== Serine-type D-Ala-D-Ala carboxypeptidase (FTN_0917) in Francisella tularensis ==

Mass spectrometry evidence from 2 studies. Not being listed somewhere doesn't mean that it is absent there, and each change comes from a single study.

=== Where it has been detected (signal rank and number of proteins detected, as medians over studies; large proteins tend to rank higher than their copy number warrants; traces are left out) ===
  cultured cells | rank 280 of 1300 (1 study)

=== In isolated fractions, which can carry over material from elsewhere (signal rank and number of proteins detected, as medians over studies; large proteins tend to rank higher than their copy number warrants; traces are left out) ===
  cultured cells, membranes | rank 280 of 1100 (1 study)

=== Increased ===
  membrane-enriched fraction of Francisella tularensis subsp. novicida U112 cultures; lpxD1 null mutant vs wild type, both at 18 °C: 2.8x (n=3)
  membrane-enriched fraction of Francisella tularensis subsp. novicida U112 cultures; lpxD1 null mutant vs wild type, both at 21 °C: 1.8x (n=3)
  membrane-enriched fraction of Francisella tularensis subsp. novicida U112 cultures; lpxD1 null mutant vs wild type, both at 25 °C: 2.1x (n=3)